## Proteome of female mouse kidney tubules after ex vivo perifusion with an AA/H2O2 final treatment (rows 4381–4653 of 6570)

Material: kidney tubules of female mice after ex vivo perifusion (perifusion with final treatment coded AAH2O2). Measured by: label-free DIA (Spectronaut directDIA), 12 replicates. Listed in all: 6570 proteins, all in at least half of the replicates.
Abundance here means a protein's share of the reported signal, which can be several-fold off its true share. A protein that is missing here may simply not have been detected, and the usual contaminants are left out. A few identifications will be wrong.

Rpusd4 (Pseudouridylate synthase RPUSD4, mitochondrial) [Q9CWX4]: 7.5 ppm; Pak1 (Serine/threonine-protein kinase PAK 1) [O88643]: 7.5 ppm; Cmah (Cytidine monophosphate-N-acetylneuraminic acid hydroxylase) [Q61419]: 7.5 ppm; RO60 (RNA-binding protein Ro60) [O08848]: 7.5 ppm; Smug1 (Single-strand selective monofunctional uracil DNA glycosylase) [Q6P5C5]: 7.5 ppm; Paox (Peroxisomal N(1)-acetyl-spermine/spermidine oxidase) [Q8C0L6]: 7.5 ppm; Irf2bp2 (Interferon regulatory factor 2-binding protein 2) [E9Q1P8]: 7.5 ppm; Ddx18 (ATP-dependent RNA helicase DDX18) [Q8K363]: 7.5 ppm; Gatad2b (Transcriptional repressor p66-beta) [Q8VHR5]: 7.5 ppm; Nol3 (Nucleolar protein 3) [Q9D1X0]: 7.5 ppm; Phldb1 (Pleckstrin homology-like domain family B member 1) [Q6PDH0]: 7.5 ppm; Smu1 (WD40 repeat-containing protein SMU1) [Q3UKJ7]: 7.5 ppm; Nup107 (Nuclear pore complex protein Nup107) [Q8BH74]: 7.5 ppm.
Bnip3l (BCL2/adenovirus E1B 19 kDa protein-interacting protein 3-like) [Q9Z2F7]: 7.5 ppm; Commd8 (COMM domain-containing protein 8) [Q9CZG3]: 7.5 ppm; Thumpd3 (tRNA (guanine(6)-N(2))-methyltransferase THUMP3) [P97770]: 7.5 ppm; Dusp3 (Dual specificity protein phosphatase 3) [Q9D7X3]: 7.5 ppm; Sap130 (Histone deacetylase complex subunit SAP130) [Q8BIH0]: 7.5 ppm; Pom121 (Nuclear envelope pore membrane protein POM 121) [Q8K3Z9]: 7.5 ppm; Ralgapa2 (Ral GTPase-activating protein subunit alpha-2) [A3KGS3]: 7.5 ppm; S100a4 (Protein S100-A4) [P07091]: 7.5 ppm; Skic3 (Superkiller complex protein 3) [F8VPK0]: 7.5 ppm; Osbpl5 (Oxysterol-binding protein-related protein 5) [Q9ER64]: 7.4 ppm; Thoc1 (THO complex subunit 1) [Q8R3N6]: 7.4 ppm; Adcy9 (Adenylate cyclase type 9) [P51830]: 7.4 ppm; Sema4d (Semaphorin-4D) [O09126]: 7.4 ppm.
Adrm1 (Proteasomal ubiquitin receptor ADRM1) [Q9JKV1]: 7.4 ppm; Dcp1a (mRNA-decapping enzyme 1A) [Q91YD3]: 7.4 ppm; Cep131 (Centrosomal protein of 131 kDa) [Q62036]: 7.4 ppm; Tmem72 (Transmembrane protein 72) [Q8C3K5]: 7.4 ppm; Wnk1 (Serine/threonine-protein kinase WNK1) [P83741]: 7.4 ppm; Cnnm3 (Metal transporter CNNM3) [Q32NY4]: 7.4 ppm; Hps6 (BLOC-2 complex member HPS6) [Q8BLY7]: 7.4 ppm; Igkc (Immunoglobulin kappa constant) [P01837]: 7.4 ppm; Rnf123 (E3 ubiquitin-protein ligase RNF123) [Q5XPI3]: 7.4 ppm; Pak1ip1 (p21-activated protein kinase-interacting protein 1) [Q9DCE5]: 7.4 ppm; Ppm1f (Protein phosphatase 1F) [Q8CGA0]: 7.4 ppm; Pcnt (Pericentrin) [P48725]: 7.4 ppm; Pnpla7 (Patatin-like phospholipase domain-containing protein 7) [A2AJ88]: 7.4 ppm.
Abcc6 (ATP-binding cassette sub-family C member 6) [Q9R1S7]: 7.4 ppm; Tmem9b (Transmembrane protein 9B) [Q9JJR8]: 7.4 ppm; Cast (Calpastatin) [P51125]: 7.3 ppm; Acsl4 (Long-chain-fatty-acid--CoA ligase 4) [Q9QUJ7]: 7.3 ppm; Gpt (Alanine aminotransferase 1) [Q8QZR5]: 7.3 ppm; Sdf4 (45 kDa calcium-binding protein) [Q61112]: 7.3 ppm; Zcchc17 (Zinc finger CCHC domain-containing protein 17) [Q9ESX4]: 7.3 ppm; Fhip1b (FHF complex subunit HOOK-interacting protein 1B) [Q3U2I3]: 7.3 ppm; Ppp1r8 (Nuclear inhibitor of protein phosphatase 1) [Q8R3G1]: 7.3 ppm; Kif1c (Kinesin-like protein KIF1C) [O35071]: 7.3 ppm; Nherf4 (Na(+)/H(+) exchange regulatory cofactor NHE-RF4) [Q99MJ6]: 7.3 ppm; Pelp1 (Proline-, glutamic acid- and leucine-rich protein 1) [Q9DBD5]: 7.3 ppm; Usp8 (Ubiquitin carboxyl-terminal hydrolase 8) [Q80U87]: 7.3 ppm.
Plekha1 (Pleckstrin homology domain-containing family A member 1) [Q8BUL6]: 7.3 ppm; Rab3il1 (Guanine nucleotide exchange factor for Rab-3A) [Q8VDV3]: 7.3 ppm; Klhl22 (Kelch-like protein 22) [Q99JN2]: 7.3 ppm; Slc30a1 (Proton-coupled zinc antiporter SLC30A1) [Q60738]: 7.3 ppm; Usp38 (Ubiquitin carboxyl-terminal hydrolase 38) [Q8BW70]: 7.3 ppm; Dgkz (Diacylglycerol kinase zeta) [Q80UP3]: 7.3 ppm; Ppp2r1b (Serine/threonine-protein phosphatase 2A 65 kDa regulatory subunit A beta isoform) [Q7TNP2]: 7.3 ppm; Vkorc1l1 (Vitamin K epoxide reductase complex subunit 1-like protein 1) [Q6TEK5]: 7.3 ppm; Rrs1 (Ribosome biogenesis regulatory protein homolog) [Q9CYH6]: 7.3 ppm; Rbm4 (RNA-binding protein 4) [Q8C7Q4]: 7.3 ppm; Fbxo38 (F-box only protein 38) [Q8BMI0]: 7.3 ppm; Cpsf1 (Cleavage and polyadenylation specificity factor subunit 1) [Q9EPU4]: 7.3 ppm; Sntb1 (Beta-1-syntrophin) [Q99L88]: 7.3 ppm.
Mfsd1 (Lysosomal dipeptide transporter MFSD1) [Q9DC37]: 7.2 ppm; Smim24 (Small integral membrane protein 24) [Q0VG18]: 7.2 ppm; Rabep2 (Rab GTPase-binding effector protein 2) [Q91WG2]: 7.2 ppm; Oard1 (ADP-ribose glycohydrolase OARD1) [Q8R5F3]: 7.2 ppm; Ndel1 (Nuclear distribution protein nudE-like 1) [Q9ERR1]: 7.2 ppm; Papola (Poly(A) polymerase alpha) [Q61183]: 7.2 ppm; Kif3b (Kinesin-like protein KIF3B) [Q61771]: 7.2 ppm; Pdzd8 (PDZ domain-containing protein 8) [B9EJ80]: 7.2 ppm; Ssu72 (RNA polymerase II subunit A C-terminal domain phosphatase SSU72) [Q9CY97]: 7.2 ppm; Lancl2 (LanC-like protein 2) [Q9JJK2]: 7.2 ppm; Fndc3a (Fibronectin type-III domain-containing protein 3A) [Q8BX90]: 7.2 ppm; Upb1 (Beta-ureidopropionase) [Q8VC97]: 7.2 ppm; Uqcc3 (Ubiquinol-cytochrome-c reductase complex assembly factor 3) [Q8K2T4]: 7.2 ppm.
Wipf2 (WAS/WASL-interacting protein family member 2) [Q6PEV3]: 7.2 ppm; Mepce (7SK snRNA methylphosphate capping enzyme) [Q8K3A9]: 7.2 ppm; Ago1 (Protein argonaute-1) [Q8CJG1]: 7.2 ppm; Akt2 (RAC-beta serine/threonine-protein kinase) [Q60823]: 7.2 ppm; Sun1 (SUN domain-containing protein 1) [Q9D666]: 7.2 ppm; Rbp1 (Retinol-binding protein 1) [Q00915]: 7.1 ppm; Zfp91 (E3 ubiquitin-protein ligase ZFP91) [Q62511]: 7.1 ppm; Selenof (Selenoprotein F) [Q9ERR7]: 7.1 ppm; Cnot10 (CCR4-NOT transcription complex subunit 10) [Q8BH15]: 7.1 ppm; Cstf1 (Cleavage stimulation factor subunit 1) [Q99LC2]: 7.1 ppm; Agap1 (Arf-GAP with GTPase, ANK repeat and PH domain-containing protein 1) [Q8BXK8]: 7.1 ppm; Cpeb4 (Cytoplasmic polyadenylation element-binding protein 4) [Q7TN98]: 7.1 ppm; Ensa (Alpha-endosulfine) [P60840]: 7.1 ppm.
Cyp24a1 (1,25-dihydroxyvitamin D(3) 24-hydroxylase, mitochondrial) [Q64441]: 7.1 ppm; Ccdc86 (Coiled-coil domain-containing protein 86) [Q9JJ89]: 7.1 ppm; Steap2 (Metalloreductase STEAP2) [Q8BWB6]: 7.1 ppm; Skt (Sickle tail protein) [A2AQ25]: 7.1 ppm; Mcoln1 (Mucolipin-1) [Q99J21]: 7.1 ppm; Abr (Active breakpoint cluster region-related protein) [Q5SSL4]: 7.1 ppm; Senp3 (Sentrin-specific protease 3) [Q9EP97]: 7.1 ppm; Vps51 (Vacuolar protein sorting-associated protein 51 homolog) [Q3UVL4]: 7.1 ppm; Ppp4r3a (Serine/threonine-protein phosphatase 4 regulatory subunit 3A) [Q6P2K6]: 7 ppm; Alkbh5 (RNA demethylase ALKBH5) [Q3TSG4]: 7 ppm; Pfkfb2 (6-phosphofructo-2-kinase/fructose-2,6-bisphosphatase 2) [P70265]: 7 ppm; Specc1l (Cytospin-A) [Q2KN98]: 7 ppm; Mrpl42 (Large ribosomal subunit protein mL42) [Q9CPV3]: 7 ppm.
Slc25a29 (Mitochondrial basic amino acids transporter) [Q8BL03]: 7 ppm; Trps1 (Zinc finger transcription factor Trps1) [Q925H1]: 7 ppm; Bend5 (BEN domain-containing protein 5) [Q8C6D4]: 7 ppm; Rbx1 (E3 ubiquitin-protein ligase RBX1) [P62878]: 7 ppm; Ldlrap1 (Low density lipoprotein receptor adapter protein 1) [Q8C142]: 7 ppm; Il12b (Interleukin-12 subunit beta) [P43432]: 7 ppm; Neb (Nebulin) [A0A571BF58]: 7 ppm; Reep3 (Receptor expression-enhancing protein 3) [Q99KK1]: 7 ppm; Ptk2b (Protein-tyrosine kinase 2-beta) [Q9QVP9]: 7 ppm; Armc8 (Armadillo repeat-containing protein 8) [Q9DBR3]: 7 ppm; Stk25 (Serine/threonine-protein kinase 25) [Q9Z2W1]: 7 ppm; Rpp30 (Ribonuclease P protein subunit p30) [O88796]: 7 ppm; Rgl1 (Ral guanine nucleotide dissociation stimulator-like 1) [Q60695]: 7 ppm.
Git2 (ARF GTPase-activating protein GIT2) [Q9JLQ2]: 7 ppm; Prpf38a (Pre-mRNA-splicing factor 38A) [Q4FK66]: 7 ppm; Ptrh2 (Peptidyl-tRNA hydrolase 2, mitochondrial) [Q8R2Y8]: 7 ppm; Lgalsl (Galectin-related protein) [Q8VED9]: 6.9 ppm; Tmem231 (Transmembrane protein 231) [Q3U284]: 6.9 ppm; Msh6 (DNA mismatch repair protein Msh6) [P54276]: 6.9 ppm; Pon2 (Serum paraoxonase/arylesterase 2) [Q62086]: 6.9 ppm; Heatr3 (HEAT repeat-containing protein 3) [Q8BQM4]: 6.9 ppm; Dhdh (Trans-1,2-dihydrobenzene-1,2-diol dehydrogenase) [Q9DBB8]: 6.9 ppm; Tsc2 (Tuberin) [Q61037]: 6.9 ppm; Srm (Spermidine synthase) [Q64674]: 6.9 ppm; Znf512 (Zinc finger protein 512) [Q69Z99]: 6.9 ppm; Nfib (Nuclear factor 1 B-type) [P97863]: 6.9 ppm.
Ube2h (Ubiquitin-conjugating enzyme E2 H) [P62257]: 6.9 ppm; Vps53 (Vacuolar protein sorting-associated protein 53 homolog) [Q8CCB4]: 6.9 ppm; Cox10 (Protoheme IX farnesyltransferase, mitochondrial) [Q8CFY5]: 6.9 ppm; Noa1 (Nitric oxide-associated protein 1) [Q9JJG9]: 6.9 ppm; Snx30 (Sorting nexin-30) [Q8CE50]: 6.9 ppm; Rictor (Rapamycin-insensitive companion of mTOR) [Q6QI06]: 6.9 ppm; Bmp2k (BMP-2-inducible protein kinase) [Q91Z96]: 6.9 ppm; Wdr45 (WD repeat domain phosphoinositide-interacting protein 4) [Q91VM3]: 6.9 ppm; Mief1 (Mitochondrial dynamics protein MID51) [Q8BGV8]: 6.8 ppm; Stag2 (Cohesin subunit SA-2) [O35638]: 6.8 ppm; Ces1 (Liver carboxylesterase 1) [Q8VCC2]: 6.8 ppm; Sv2a (Synaptic vesicle glycoprotein 2A) [Q9JIS5]: 6.8 ppm; Htt (Huntingtin) [P42859]: 6.8 ppm.
Dis3l2 (DIS3-like exonuclease 2) [Q8CI75]: 6.8 ppm; Tysnd1 (Peroxisomal leader peptide-processing protease) [Q9DBA6]: 6.8 ppm; Rigi (Antiviral innate immune response receptor RIG-I) [Q6Q899]: 6.8 ppm; Bag5 (BAG family molecular chaperone regulator 5) [Q8CI32]: 6.8 ppm; Cnpy3 (Protein canopy homolog 3) [Q9DAU1]: 6.8 ppm; Rnf126 (E3 ubiquitin-protein ligase RNF126) [Q91YL2]: 6.8 ppm; Ube2o ((E3-independent) E2 ubiquitin-conjugating enzyme UBE2O) [Q6ZPJ3]: 6.8 ppm; Pde8a (High affinity cAMP-specific and IBMX-insensitive 3',5'-cyclic phosphodiesterase 8A) [O88502]: 6.8 ppm; Tfcp2l1 (Transcription factor CP2-like protein 1) [Q3UNW5]: 6.8 ppm; Arl15 (ADP-ribosylation factor-like protein 15) [Q8BGR6]: 6.8 ppm; Fkbp15 (FK506-binding protein 15) [Q6P9Q6]: 6.8 ppm; Stub1 (E3 ubiquitin-protein ligase CHIP) [Q9WUD1]: 6.8 ppm; Nup214 (Nuclear pore complex protein Nup214) [Q80U93]: 6.8 ppm.
Sbf1 (Myotubularin-related protein 5) [Q6ZPE2]: 6.8 ppm; Cnot11 (CCR4-NOT transcription complex subunit 11) [Q9CWN7]: 6.8 ppm; Parp12 (Protein mono-ADP-ribosyltransferase PARP12) [Q8BZ20]: 6.8 ppm; Cc2d1a (Coiled-coil and C2 domain-containing protein 1A) [Q8K1A6]: 6.8 ppm; Slc25a32 (Solute carrier family 25 member 32) [Q8BMG8]: 6.8 ppm; Upf3b (UPF3 regulator of nonsense transcripts homolog B (yeast)) [Q3ULL6]: 6.8 ppm; Tcof1 (Treacle protein) [O08784]: 6.8 ppm; Nhsl2 (NHS-like protein 2) [B1AXH1]: 6.8 ppm; Gid8 (Glucose-induced degradation protein 8 homolog) [Q9D7M1]: 6.8 ppm; Pbrm1 (Protein polybromo-1) [Q8BSQ9]: 6.8 ppm; Hmox1 (Heme oxygenase 1) [P14901]: 6.8 ppm; Pds5a (Sister chromatid cohesion protein PDS5 homolog A) [Q6A026]: 6.8 ppm; Pip4k2b (Phosphatidylinositol 5-phosphate 4-kinase type-2 beta) [Q80XI4]: 6.7 ppm.
Naa20 (N-alpha-acetyltransferase 20) [P61600]: 6.7 ppm; Ipo4 (Importin-4) [Q8VI75]: 6.7 ppm; Trim33 (E3 ubiquitin-protein ligase TRIM33) [Q99PP7]: 6.7 ppm; Commd6 (COMM domain-containing protein 6) [Q3V4B5]: 6.7 ppm; Cyth1 (Cytohesin-1) [Q9QX11]: 6.7 ppm; TCAIM (T-cell activation inhibitor, mitochondrial) [Q66JZ4]: 6.7 ppm; Relch (RAB11-binding protein RELCH) [Q148V7]: 6.7 ppm; Spty2d1 (Protein SPT2 homolog) [Q68FG3]: 6.7 ppm; Pex1 (Peroxisomal ATPase PEX1) [Q5BL07]: 6.7 ppm; Msto1 (Protein misato homolog 1) [Q2YDW2]: 6.7 ppm; Slco1a1 (Solute carrier organic anion transporter family member 1A1) [Q9QXZ6]: 6.7 ppm; Osbpl11 (Oxysterol-binding protein-related protein 11) [Q8CI95]: 6.7 ppm; Sort1 (Sortilin) [Q6PHU5]: 6.7 ppm.
Kcnk5 (Potassium channel TASK2) [Q9JK62]: 6.7 ppm; Tgoln1 (Trans-Golgi network integral membrane protein 1) [Q62313]: 6.7 ppm; Fcgbpl1 (Fc fragment of IgG binding protein like 1) [E9PVG8]: 6.7 ppm; Tmtc3 (Protein O-mannosyl-transferase TMTC3) [Q8BRH0]: 6.7 ppm; Ift140 (Intraflagellar transport protein 140 homolog) [E9PY46]: 6.7 ppm; Apoh (Beta-2-glycoprotein 1) [Q01339]: 6.7 ppm; Dyrk1a (Dual specificity tyrosine-phosphorylation-regulated kinase 1A) [Q61214]: 6.7 ppm; Thoc2 (THO complex subunit 2) [B1AZI6]: 6.7 ppm; Rmc1 (Regulator of MON1-CCZ1 complex) [Q8VC42]: 6.7 ppm; Dip2c (Disco interacting protein 2 homolog C) [E9PWR4]: 6.7 ppm; Nmd3 (60S ribosomal export protein NMD3) [Q99L48]: 6.7 ppm; Pigg (GPI ethanolamine phosphate transferase 2) [D3Z3Y1]: 6.7 ppm; Ranbp3 (Ran-binding protein 3) [Q9CT10]: 6.7 ppm.
Bcl7a (B-cell CLL/lymphoma 7 protein family member A) [Q9CXE2]: 6.7 ppm; Ctdsp1 (Carboxy-terminal domain RNA polymerase II polypeptide A small phosphatase 1) [P58466]: 6.7 ppm; Cdkn1c (Cyclin-dependent kinase inhibitor 1C) [P49919]: 6.7 ppm; Sap30bp (SAP30-binding protein) [Q02614]: 6.7 ppm; Polr2h (DNA-directed RNA polymerases I, II, and III subunit RPABC3) [Q923G2]: 6.6 ppm; Alg10b (Dol-P-Glc:Glc(2)Man(9)GlcNAc(2)-PP-Dol alpha-1,2-glucosyltransferase) [Q3UGP8]: 6.6 ppm; Elp2 (Elongator complex protein 2) [Q91WG4]: 6.6 ppm; Akap17a (A-kinase anchor protein 17A) [A0AAA9WW07]: 6.6 ppm; Clcnka (Chloride channel protein ClC-Ka) [Q9WUB7]: 6.6 ppm; Ferry3 (FERRY endosomal RAB5 effector complex subunit 3) [Q91YN0]: 6.6 ppm; Ampd3 (AMP deaminase 3) [O08739]: 6.6 ppm; Cfhr2 (Complement factor H-related 2) [A0A668KLU9]: 6.6 ppm; Atg9a (Autophagy-related protein 9A) [Q68FE2]: 6.6 ppm.
Mid1 (E3 ubiquitin-protein ligase Midline-1) [O70583]: 6.6 ppm; Acap2 (Arf-GAP with coiled-coil, ANK repeat and PH domain-containing protein 2) [Q6ZQK5]: 6.6 ppm; Ints3 (Integrator complex subunit 3) [Q7TPD0]: 6.6 ppm; Fig4 (Polyphosphoinositide phosphatase) [Q91WF7]: 6.6 ppm; Ift172 (Intraflagellar transport protein 172 homolog) [Q6VH22]: 6.6 ppm; Nrf1 (Nuclear respiratory factor 1) [Q9WU00]: 6.6 ppm; Champ1 (Chromosome alignment-maintaining phosphoprotein 1) [Q8K327]: 6.6 ppm; Tatdn1 (Deoxyribonuclease TATDN1) [Q6P8M1]: 6.6 ppm; Bltp2 (Bridge-like lipid transfer protein family member 2) [Q5SYL3]: 6.6 ppm; Nup43 (Nucleoporin Nup43) [P59235]: 6.6 ppm; Bnip2 (BCL2/adenovirus E1B 19 kDa protein-interacting protein 2) [O54940]: 6.6 ppm; Myd88 (Myeloid differentiation primary response protein MyD88) [P22366]: 6.5 ppm; Sltm (SAFB-like transcription modulator) [Q8CH25]: 6.5 ppm.
Bop1 (Ribosome biogenesis protein BOP1) [P97452]: 6.5 ppm; Lipe (Hormone-sensitive lipase) [P54310]: 6.5 ppm; Camk2g (Calcium/calmodulin-dependent protein kinase type II subunit gamma) [Q923T9]: 6.5 ppm; Atpsckmt (ATP synthase subunit C lysine N-methyltransferase) [Q9D1Z3]: 6.5 ppm; Shc1 (SHC-transforming protein 1) [P98083]: 6.5 ppm; Afg2b (ATPase family gene 2 protein homolog B) [A0A7N9VSG0]: 6.5 ppm; Ankib1 (Ankyrin repeat and IBR domain-containing protein 1) [Q6ZPS6]: 6.5 ppm; Kng1 (Kininogen-1) [O08677]: 6.5 ppm; Serpinc1 (Antithrombin-III) [P32261]: 6.5 ppm; Pgs1 (CDP-diacylglycerol--glycerol-3-phosphate 3-phosphatidyltransferase, mitochondrial) [Q8BHF7]: 6.5 ppm; Pex13 (Peroxisomal membrane protein PEX13) [Q9D0K1]: 6.5 ppm; Smarcd3 (SWI/SNF-related matrix-associated actin-dependent regulator of chromatin subfamily D member 3) [Q6P9Z1]: 6.5 ppm; Ddx50 (ATP-dependent RNA helicase DDX50) [Q99MJ9]: 6.5 ppm.
Apoc3 (Apolipoprotein C-III) [P33622]: 6.5 ppm; Ngef (Ephexin-1) [Q8CHT1]: 6.5 ppm; Borcs5 (BLOC-1-related complex subunit 5) [Q9D920]: 6.5 ppm; Tdrd3 (Tudor domain-containing protein 3) [Q91W18]: 6.5 ppm; Cdh13 (Cadherin-13) [Q9WTR5]: 6.5 ppm; Rnaseh2b (Ribonuclease H2 subunit B) [Q80ZV0]: 6.4 ppm; Slu7 (Pre-mRNA-splicing factor SLU7) [Q8BHJ9]: 6.4 ppm; Xpot (Exportin-T) [Q9CRT8]: 6.4 ppm; Rnf214 (RING finger protein 214) [Q8BFU3]: 6.4 ppm; Itgb5 (Integrin beta-5) [O70309]: 6.4 ppm; Ghdc (GH3 domain-containing protein) [Q99J23]: 6.4 ppm; Plod3 (Multifunctional procollagen lysine hydroxylase and glycosyltransferase LH3) [Q9R0E1]: 6.4 ppm; Ppih (Peptidyl-prolyl cis-trans isomerase H) [Q9D868]: 6.4 ppm.
Mtus1 (Microtubule-associated tumor suppressor 1 homolog) [Q5HZI1]: 6.4 ppm; Xrcc4 (DNA repair protein XRCC4) [Q924T3]: 6.4 ppm; Tgfbrap1 (Transforming growth factor-beta receptor-associated protein 1) [Q3UR70]: 6.4 ppm; Grk2 (Beta-adrenergic receptor kinase 1) [Q99MK8]: 6.4 ppm; L1cam (Neural cell adhesion molecule L1) [P11627]: 6.4 ppm; Cant1 (Soluble calcium-activated nucleotidase 1) [Q8VCF1]: 6.4 ppm; Hsd3b2 (3 beta-hydroxysteroid dehydrogenase/Delta 5-->4-isomerase type 2) [P26149]: 6.4 ppm; Scaf1 (Splicing factor, arginine/serine-rich 19) [Q5U4C3]: 6.4 ppm; Parvb (Beta-parvin) [Q9ES46]: 6.4 ppm; Kansl1l (KAT8 regulatory NSL complex subunit 1-like protein) [Q5DTI6]: 6.4 ppm; Ppm1l (Protein phosphatase 1L) [Q8BHN0]: 6.4 ppm; Diaph2 (Protein diaphanous homolog 2) [O70566]: 6.4 ppm; Tanc1 (Protein TANC1) [Q0VGY8]: 6.4 ppm.
Uqcc4 (Ubiquinol-cytochrome c reductase complex assembly factor 4) [Q6RUT7]: 6.4 ppm; Arhgef28 (Rho guanine nucleotide exchange factor 28) [P97433]: 6.3 ppm; Mtor (Serine/threonine-protein kinase mTOR) [Q9JLN9]: 6.3 ppm; Ak9 (Adenylate kinase 9) [G3UYQ4]: 6.3 ppm; Txndc9 (Thioredoxin domain-containing protein 9) [Q9CQ79]: 6.3 ppm; Wwp1 (NEDD4-like E3 ubiquitin-protein ligase WWP1) [Q8BZZ3]: 6.3 ppm; Phlda2 (Pleckstrin homology-like domain family A member 2) [O08969]: 6.3 ppm; Use1 (Vesicle transport protein USE1) [Q9CQ56]: 6.3 ppm; Shank3 (SH3 and multiple ankyrin repeat domains protein 3) [Q4ACU6]: 6.3 ppm; Tmem222 (Transmembrane protein 222) [Q8BVA2]: 6.3 ppm; Polr1c (DNA-directed RNA polymerases I and III subunit RPAC1) [P52432]: 6.3 ppm; Plcl1 (Inactive phospholipase C-like protein 1) [Q3USB7]: 6.3 ppm; Epm2aip1 (EPM2A-interacting protein 1) [Q8VEH5]: 6.3 ppm.